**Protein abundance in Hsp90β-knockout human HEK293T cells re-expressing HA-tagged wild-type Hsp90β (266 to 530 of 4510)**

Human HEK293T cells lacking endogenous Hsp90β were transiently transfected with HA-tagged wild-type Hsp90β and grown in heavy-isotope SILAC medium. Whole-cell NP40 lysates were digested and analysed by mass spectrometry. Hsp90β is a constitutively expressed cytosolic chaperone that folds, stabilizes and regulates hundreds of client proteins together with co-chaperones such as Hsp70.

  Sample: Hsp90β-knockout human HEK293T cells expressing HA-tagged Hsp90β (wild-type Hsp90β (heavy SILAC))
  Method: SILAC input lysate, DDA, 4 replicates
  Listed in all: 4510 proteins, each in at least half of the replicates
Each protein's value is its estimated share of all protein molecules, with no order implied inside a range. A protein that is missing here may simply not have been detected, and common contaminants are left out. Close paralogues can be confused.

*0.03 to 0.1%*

| gene name | protein id | name |
| --- | --- | --- |
| AARS1 | P49588 | Alanine--tRNA ligase, cytoplasmic |
| ACAT1 | P24752 | Acetyl-CoA acetyltransferase, mitochondrial |
| ACAT2 | Q9BWD1 | Acetyl-CoA acetyltransferase, cytosolic |
| ACLY | P53396 | ATP-citrate synthase |
| ACO2 | Q99798 | Aconitate hydratase, mitochondrial |
| ACP1 | P24666 | Low molecular weight phosphotyrosine protein phosphatase |
| ACTBL2 | Q562R1 | Beta-actin-like protein 2 |
| ACTN4 | O43707 | Alpha-actinin-4 |
| ACTR1A | P61163 | Alpha-centractin |
| ACTR2 | P61160 | Actin-related protein 2 |
| ACTR3 | P61158 | Actin-related protein 3 |
| ADSL | P30566 | Adenylosuccinate lyase |
| AIMP1 | Q12904 | Aminoacyl tRNA synthase complex-interacting multifunctional protein 1 |
| AK1 | P00568 | Adenylate kinase isoenzyme 1 |
| AKR1B1 | P15121 | Aldo-keto reductase family 1 member B1 |
| ALYREF | Q86V81 | THO complex subunit 4 |
| ANP32E | Q9BTT0 | Acidic leucine-rich nuclear phosphoprotein 32 family member E |
| ANXA2/ANXA2P2 | P07355 | Annexin A2 |
| ANXA6 | P08133 | Annexin A6 |
| ARF4 | P18085 | ADP-ribosylation factor 4 |
| ARL3 | P36405 | ADP-ribosylation factor-like protein 3 |
| ATP1A1 | P05023 | Sodium/potassium-transporting ATPase subunit alpha-1 |
| ATP5MK | Q96IX5 | ATP synthase F(0) complex subunit k, mitochondrial |
| ATP5PF | P18859 | ATP synthase peripheral stalk subunit F6, mitochondrial |
| ATP5PO | P48047 | ATP synthase peripheral stalk subunit OSCP, mitochondrial |
| B2M | P61769 | Beta-2-microglobulin |
| BASP1 | P80723 | Brain acid soluble protein 1 |
| BCAP31 | P51572 | B-cell receptor-associated protein 31 |
| BOLA2 | Q9H3K6 | BolA-like protein 2 |
| BTF3L4 | Q96K17 | Transcription factor BTF3 homolog 4 |
| CA2 | P00918 | Carbonic anhydrase 2 |
| CAND1 | Q86VP6 | Cullin-associated NEDD8-dissociated protein 1 |
| CAP1 | Q01518 | Adenylyl cyclase-associated protein 1 |
| CAPZB | P47756 | F-actin-capping protein subunit beta |
| CARHSP1 | Q9Y2V2 | Calcium-regulated heat-stable protein 1 |
| CCDC124 | Q96CT7 | Coiled-coil domain-containing protein 124 |
| CDC37 | Q16543 | Hsp90 co-chaperone Cdc37 |
| CDC42 | P60953 | Cell division control protein 42 homolog |
| CDK1 | P06493 | Cyclin-dependent kinase 1 |
| CDKN2A | P42771 | Cyclin-dependent kinase inhibitor 2A |
| CDV3 | Q9UKY7 | Protein CDV3 homolog |
| CHORDC1 | Q9UHD1 | Cysteine and histidine-rich domain-containing protein 1 |
| CISD1 | Q9NZ45 | CDGSH iron-sulfur domain-containing protein 1 |
| CKMT1A | P12532 | Creatine kinase U-type, mitochondrial |
| CKS1B | P61024 | Cyclin-dependent kinases regulatory subunit 1 |
| CLIC4 | Q9Y696 | Chloride intracellular channel protein 4 |
| CLNS1A | P54105 | Methylosome subunit pICln |
| CLTB | P09497 | Clathrin light chain B |
| CLTC | Q00610 | Clathrin heavy chain 1 |
| CNIH4 | Q9P003 | Protein cornichon homolog 4 |
| CNN3 | Q15417 | Calponin-3 |
| CNPY2 | Q9Y2B0 | Protein canopy homolog 2 |
| COMT | P21964 | Catechol O-methyltransferase |
| COPE | O14579 | Coatomer subunit epsilon |
| COPZ1 | P61923 | Coatomer subunit zeta-1 |
| COX4I1 | P13073 | Cytochrome c oxidase subunit 4 isoform 1, mitochondrial |
| COX5B | P10606 | Cytochrome c oxidase subunit 5B, mitochondrial |
| COX6C | P09669 | Cytochrome c oxidase subunit 6C |
| CSE1L | P55060 | Exportin-2 |
| CSNK2A1/CSNK2A3 | P68400 | Casein kinase II subunit alpha |
| CTSD | P07339 | Cathepsin D |
| CYB5A | P00167 | Cytochrome b5 |
| CYB5R3 | P00387 | NADH-cytochrome b5 reductase 3 |
| DCTN2 | Q13561 | Dynactin subunit 2 |
| DCTPP1 | Q9H773 | dCTP pyrophosphatase 1 |
| DLD | P09622 | Dihydrolipoyl dehydrogenase, mitochondrial |
| DPYSL3 | Q14195 | Dihydropyrimidinase-related protein 3 |
| DSTN | P60981 | Destrin |
| DTYMK | P23919 | Thymidylate kinase |
| EBP | Q15125 | 3-beta-hydroxysteroid-Delta(8),Delta(7)-isomerase |
| ECHS1 | P30084 | Enoyl-CoA hydratase, mitochondrial |
| EEF1A2 | Q05639 | Elongation factor 1-alpha 2 |
| EIF1AX/EIF1AY | P47813 | Eukaryotic translation initiation factor 1A, X-chromosomal |
| EIF3G | O75821 | Eukaryotic translation initiation factor 3 subunit G |
| EIF3I | Q13347 | Eukaryotic translation initiation factor 3 subunit I |
| EIF3K | Q9UBQ5 | Eukaryotic translation initiation factor 3 subunit K |
| EIF3L | Q9Y262 | Eukaryotic translation initiation factor 3 subunit L |
| EIF4E | P06730 | Eukaryotic translation initiation factor 4E |
| EIF4G1 | Q04637 | Eukaryotic translation initiation factor 4 gamma 1 |
| EIF4H | Q15056 | Eukaryotic translation initiation factor 4H |
| ELOB | Q15370 | Elongin-B |
| ENSA | O43768 | Alpha-endosulfine |
| EPRS1 | P07814 | Bifunctional glutamate/proline--tRNA ligase |
| ESD | P10768 | S-formylglutathione hydrolase |
| ETFA | P13804 | Electron transfer flavoprotein subunit alpha, mitochondrial |
| ETFB | P38117 | Electron transfer flavoprotein subunit beta |
| EZR | P15311 | Ezrin |
| FABP5 | Q01469 | Fatty acid-binding protein 5 |
| FAM50A | Q14320 | Protein FAM50A |
| FASN | P49327 | Fatty acid synthase |
| FEN1 | P39748 | Flap endonuclease 1 |
| FKBP4 | Q02790 | Peptidyl-prolyl cis-trans isomerase FKBP4 |
| G3BP1 | Q13283 | Ras GTPase-activating protein-binding protein 1 |
| GANAB | Q14697 | Neutral alpha-glucosidase AB |
| GATD3 | P0DPI2 | Glutamine amidotransferase-like class 1 domain-containing protein 3, mitochondrial |
| GLUD1/GLUD2 | P00367 | Glutamate dehydrogenase 1, mitochondrial |
| GOT1 | P17174 | Aspartate aminotransferase, cytoplasmic |
| GRPEL1 | Q9HAV7 | GrpE protein homolog 1, mitochondrial |
| H2AC14/H2AC12/H2AJ/… | Q99878 | Histone H2A type 1-J |
| H2BC13/H2BC14/H2BC15/… | Q99880 | Histone H2B type 1-L |
| HADH | Q16836 | Hydroxyacyl-coenzyme A dehydrogenase, mitochondrial |
| HADHB | P55084 | Trifunctional enzyme subunit beta, mitochondrial |
| HDGF | P51858 | Hepatoma-derived growth factor |
| HMGB3 | O15347 | High mobility group protein B3 |
| HNRNPAB | Q99729 | Heterogeneous nuclear ribonucleoprotein A/B |
| HNRNPH1 | P31943 | Heterogeneous nuclear ribonucleoprotein H |
| HNRNPL | P14866 | Heterogeneous nuclear ribonucleoprotein L |
| HNRNPM | P52272 | Heterogeneous nuclear ribonucleoprotein M |
| HNRNPU | Q00839 | Heterogeneous nuclear ribonucleoprotein U |
| HSBP1 | O75506 | Heat shock factor-binding protein 1 |
| HSPA4 | P34932 | Heat shock 70 kDa protein 4 |
| HSPH1 | Q92598 | Heat shock protein 105 kDa |
| ILF3 | Q12906 | Interleukin enhancer-binding factor 3 |
| ITPA | Q9BY32 | Inosine triphosphate pyrophosphatase |
| KARS1 | Q15046 | Lysine--tRNA ligase |
| KHSRP | Q92945 | Far upstream element-binding protein 2 |
| LAMTOR5 | O43504 | Ragulator complex protein LAMTOR5 |
| LAP3 | P28838 | Cytosol aminopeptidase |
| LMAN2 | Q12907 | Vesicular integral-membrane protein VIP36 |
| LRPPRC | P42704 | Leucine-rich PPR motif-containing protein, mitochondrial |
| LRRC59 | Q96AG4 | Leucine-rich repeat-containing protein 59 |
| LTA4H | P09960 | Leukotriene A-4 hydrolase |
| MAPK1 | P28482 | Mitogen-activated protein kinase 1 |
| MAT2A | P31153 | S-adenosylmethionine synthase isoform type-2 |
| MCM4 | P33991 | DNA replication licensing factor MCM4 |
| MCM5 | P33992 | DNA replication licensing factor MCM5 |
| MCM7 | P33993 | DNA replication licensing factor MCM7 |
| MPST | P25325 | 3-mercaptopyruvate sulfurtransferase |
| MT-ATP8 | P03928 | ATP synthase F(0) complex subunit 8 |
| MT-CO2 | P00403 | Cytochrome c oxidase subunit 2 |
| MYH9 | P35579 | Myosin-9 |
| NANS | Q9NR45 | N-acetylneuraminate-9-phosphate synthase |
| NDRG1 | Q92597 | Protein NDRG1 |
| NDUFA5 | Q16718 | NADH dehydrogenase [ubiquinone] 1 alpha subcomplex subunit 5 |
| NME1 | P15531 | Nucleoside diphosphate kinase A |
| NSFL1C | Q9UNZ2 | NSFL1 cofactor p47 |
| OAT | P04181 | Ornithine aminotransferase, mitochondrial |
| OLA1 | Q9NTK5 | Obg-like ATPase 1 |
| OTUB1 | Q96FW1 | Ubiquitin thioesterase OTUB1 |
| PA2G4 | Q9UQ80 | Proliferation-associated protein 2G4 |
| PDCD5 | O14737 | Programmed cell death protein 5 |
| PDIA4 | P13667 | Protein disulfide-isomerase A4 |
| PDLIM1 | O00151 | PDZ and LIM domain protein 1 |
| PEA15 | Q15121 | Astrocytic phosphoprotein PEA-15 |
| PFDN1 | O60925 | Prefoldin subunit 1 |
| PFDN2 | Q9UHV9 | Prefoldin subunit 2 |
| PFDN5 | Q99471 | Prefoldin subunit 5 |
| PGD | P52209 | 6-phosphogluconate dehydrogenase, decarboxylating |
| PGLS | O95336 | 6-phosphogluconolactonase |
| PHB2 | Q99623 | Prohibitin-2 |
| PHPT1 | Q9NRX4 | 14 kDa phosphohistidine phosphatase |
| PIN4 | Q9Y237 | Peptidyl-prolyl cis-trans isomerase NIMA-interacting 4 |
| PNP | P00491 | Purine nucleoside phosphorylase |
| PPIF | P30405 | Peptidyl-prolyl cis-trans isomerase F, mitochondrial |
| PPP2CA | P67775 | Serine/threonine-protein phosphatase 2A catalytic subunit alpha isoform |
| PRKCSH | P14314 | Glucosidase 2 subunit beta |
| PSAT1 | Q9Y617 | Phosphoserine aminotransferase |
| PSMA1 | P25786 | Proteasome subunit alpha type-1 |
| PSMA3 | P25788 | Proteasome subunit alpha type-3 |
| PSMA6 | P60900 | Proteasome subunit alpha type-6 |
| PSMB1 | P20618 | Proteasome subunit beta type-1 |
| PSMB4 | P28070 | Proteasome subunit beta type-4 |
| PSMB5 | P28074 | Proteasome subunit beta type-5 |
| PSMB7 | Q99436 | Proteasome subunit beta type-7 |
| PSMC1 | P62191 | 26S proteasome regulatory subunit 4 |
| PSMC3 | P17980 | 26S proteasome regulatory subunit 6A |
| PSMC4 | P43686 | 26S proteasome regulatory subunit 6B |
| PSMC6 | P62333 | 26S proteasome regulatory subunit 10B |
| PSMD10 | O75832 | 26S proteasome non-ATPase regulatory subunit 10 |
| PSMD11 | O00231 | 26S proteasome non-ATPase regulatory subunit 11 |
| PSMD2 | Q13200 | 26S proteasome non-ATPase regulatory subunit 2 |
| PSMD4 | P55036 | 26S proteasome non-ATPase regulatory subunit 4 |
| PSME1 | Q06323 | Proteasome activator complex subunit 1 |
| PSME3 | P61289 | Proteasome activator complex subunit 3 |
| PTBP1 | P26599 | Polypyrimidine tract-binding protein 1 |
| PTMA | P06454 | Prothymosin alpha |
| PTMS | P20962 | Parathymosin |
| PTRHD1 | Q6GMV3 | Putative peptidyl-tRNA hydrolase PTRHD1 |
| PYGL | P06737 | Glycogen phosphorylase, liver form |
| RAB11B | Q15907 | Ras-related protein Rab-11B |
| RAB14 | P61106 | Ras-related protein Rab-14 |
| RAB1B | Q9H0U4 | Ras-related protein Rab-1B |
| RAB5C | P51148 | Ras-related protein Rab-5C |
| RAC1/RAC2 | P63000 | Ras-related C3 botulinum toxin substrate 1 |
| RAD23B | P54727 | UV excision repair protein RAD23 homolog B |
| RAP1B/RAP1BL | P61224 | Ras-related protein Rap-1b |
| RARS1 | P54136 | Arginine--tRNA ligase, cytoplasmic |
| RBBP4 | Q09028 | Histone-binding protein RBBP4 |
| RBM3 | P98179 | RNA-binding protein 3 |
| RPA2 | P15927 | Replication protein A 32 kDa subunit |
| RPL11 | P62913 | Large ribosomal subunit protein uL5 |
| RPL14 | P50914 | Large ribosomal subunit protein eL14 |
| RPL18A | Q02543 | Large ribosomal subunit protein eL20 |
| RPL22 | P35268 | Large ribosomal subunit protein eL22 |
| RPL23 | P62829 | Large ribosomal subunit protein uL14 |
| RPL27 | P61353 | Large ribosomal subunit protein eL27 |
| RPL32 | P62910 | Large ribosomal subunit protein eL32 |
| RPL35 | P42766 | Large ribosomal subunit protein uL29 |
| RPL36AL/RPL36A | Q969Q0 | Ribosomal protein eL42-like |
| RPL9 | P32969 | Large ribosomal subunit protein uL6 |
| RPS16 | P62249 | Small ribosomal subunit protein uS9 |
| RPS23 | P62266 | Small ribosomal subunit protein uS12 |
| RPS24 | P62847 | Small ribosomal subunit protein eS24 |
| RPS3 | P23396 | Small ribosomal subunit protein uS3 |
| RPS6 | P62753 | Small ribosomal subunit protein eS6 |
| RTCB | Q9Y3I0 | RNA-splicing ligase RtcB homolog |
| RUVBL1 | Q9Y265 | RuvB-like 1 |
| SCOC | Q9UIL1 | Short coiled-coil protein |
| SDHA | P31040 | Succinate dehydrogenase [ubiquinone] flavoprotein subunit, mitochondrial |
| SEPTIN2 | Q15019 | Septin-2 |
| SERPINH1 | P50454 | Serpin H1 |
| SFXN1 | Q9H9B4 | Sideroflexin-1 |
| SH3BGRL | O75368 | Adapter SH3BGRL |
| SHMT2 | P34897 | Serine hydroxymethyltransferase, mitochondrial |
| SKP1 | P63208 | S-phase kinase-associated protein 1 |
| SLC25A3 | F8VVM2 | Solute carrier family 25 member 3 |
| SLC3A2 | P08195 | Amino acid transporter heavy chain SLC3A2 |
| SLIRP | Q9GZT3 | SRA stem-loop-interacting RNA-binding protein, mitochondrial |
| SNCA | P37840 | Alpha-synuclein |
| SNRPA1 | P09661 | U2 small nuclear ribonucleoprotein A' |
| SNRPD2 | P62316 | Small nuclear ribonucleoprotein Sm D2 |
| SOD2 | P04179 | Superoxide dismutase [Mn], mitochondrial |
| SPCS2 | Q15005 | Signal peptidase complex subunit 2 |
| SRI | P30626 | Sorcin |
| SRP14 | P37108 | Signal recognition particle 14 kDa protein |
| SRP9 | P49458 | Signal recognition particle 9 kDa protein |
| SSR4 | P51571 | Translocon-associated protein subunit delta |
| STMP1 | E0CX11 | Short transmembrane mitochondrial protein 1 |
| STOML2 | Q9UJZ1 | Stomatin-like protein 2, mitochondrial |
| SUB1 | P53999 | Activated RNA polymerase II transcriptional coactivator p15 |
| SYAP1 | Q96A49 | Synapse-associated protein 1 |
| TIMM13 | Q9Y5L4 | Mitochondrial import inner membrane translocase subunit Tim13 |
| TIPRL | O75663 | TIP41-like protein |
| TMED10 | P49755 | Transmembrane emp24 domain-containing protein 10 |
| TMX1 | Q9H3N1 | Thioredoxin-related transmembrane protein 1 |
| TPD52L2 | O43399 | Tumor protein D54 |
| TRIM28 | Q13263 | Transcription intermediary factor 1-beta |
| TRIM4 | Q9C037 | E3 ubiquitin-protein ligase TRIM4 |
| TSN | Q15631 | Translin |
| TTLL12 | Q14166 | Tubulin--tyrosine ligase-like protein 12 |
| TUBA1C | Q9BQE3 | Tubulin alpha-1C chain |
| TXNDC12 | O95881 | Thioredoxin domain-containing protein 12 |
| TXNDC17 | Q9BRA2 | Thioredoxin domain-containing protein 17 |
| TXNDC5 | Q8NBS9 | Thioredoxin domain-containing protein 5 |
| UBE2A | P49459 | Ubiquitin-conjugating enzyme E2 A |
| UBE2I | P63279 | SUMO-conjugating enzyme UBC9 |
| UBE2K | P61086 | Ubiquitin-conjugating enzyme E2 K |
| UBE2M | P61081 | NEDD8-conjugating enzyme Ubc12 |
| UBQLN1 | Q9UMX0 | Ubiquilin-1 |
| UCHL3 | P15374 | Ubiquitin carboxyl-terminal hydrolase isozyme L3 |
| UFC1 | Q9Y3C8 | Ubiquitin-fold modifier-conjugating enzyme 1 |
| UFM1 | P61960 | Ubiquitin-fold modifier 1 |
| UQCRB | P14927 | Cytochrome b-c1 complex subunit 7 |
| UQCRC1 | P31930 | Cytochrome b-c1 complex subunit 1, mitochondrial |
| UQCRC2 | P22695 | Cytochrome b-c1 complex subunit 2, mitochondrial |
| UROD | P06132 | Uroporphyrinogen decarboxylase |
| VAMP3 | Q15836 | Vesicle-associated membrane protein 3 |
| VBP1 | P61758 | Prefoldin subunit 3 |
| VCL | P18206 | Vinculin |
| VDAC1 | P21796 | Non-selective voltage-gated ion channel VDAC1 |
| VDAC2 | P45880 | Non-selective voltage-gated ion channel VDAC2 |
| VIM | P08670 | Vimentin |
| YARS1 | P54577 | Tyrosine--tRNA ligase, cytoplasmic |
| YWHAG | P61981 | 14-3-3 protein gamma |
| YWHAH | Q04917 | 14-3-3 protein eta |